== Plasma stress-related metabolites in mdx versus wild-type mice after scruff stress ==

Dystrophin-deficient mdx mice are unusually sensitive to mild stress. Male mdx and wild-type mice were observed in an activity cage, held by the scruff for 30 seconds, and observed for another 30 minutes before euthanasia. Plasma from cardiac blood was then analysed with a targeted metabolite panel.

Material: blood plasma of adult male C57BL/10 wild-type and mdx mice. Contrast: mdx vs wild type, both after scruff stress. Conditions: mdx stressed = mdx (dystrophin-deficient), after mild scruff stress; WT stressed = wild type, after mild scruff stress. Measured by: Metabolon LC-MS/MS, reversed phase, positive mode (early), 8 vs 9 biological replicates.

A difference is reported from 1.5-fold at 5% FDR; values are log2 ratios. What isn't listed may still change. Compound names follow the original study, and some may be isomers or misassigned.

Of 26 compounds compared, 13 were higher and none lower in “mdx stressed” than in “WT stressed”.

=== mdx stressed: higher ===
{"Compound": "Carnosine", "Log2 fold change": "+4.9"}
{"Compound": "N6-Carboxymethyllysine", "Log2 fold change": "+2.2"}
{"Compound": "Cysteine", "Log2 fold change": "+2.2"}
{"Compound": "Taurine", "Log2 fold change": "+1.8"}
{"Compound": "5'-Methylthioadenosine", "Log2 fold change": "+1.3"}
{"Compound": "Fructosyllysine", "Log2 fold change": "+1.2"}
{"Compound": "Glutathione disulfide", "Log2 fold change": "+1.2"}
{"Compound": "Trigonelline", "Log2 fold change": "+1.2"}
{"Compound": "N6,N6,N6-Trimethyllysine", "Log2 fold change": "+1.1"}
{"Compound": "Cysteine-glutathione disulfide", "Log2 fold change": "+0.8"}
{"Compound": "Pyridoxal", "Log2 fold change": "+0.8"}
{"Compound": "Cysteinylglycine disulfide (tentative)", "Log2 fold change": "+0.7"}
{"Compound": "trans-4-Hydroxyproline", "Log2 fold change": "+0.6"}

Carnosine is about 30-fold higher in stressed mdx plasma, a larger gap than between unstressed animals. Cysteine, taurine and N6-carboxymethyllysine also rise several-fold. These muscle-rich and redox-related metabolites point to muscle damage and oxidative stress in the dystrophic mice.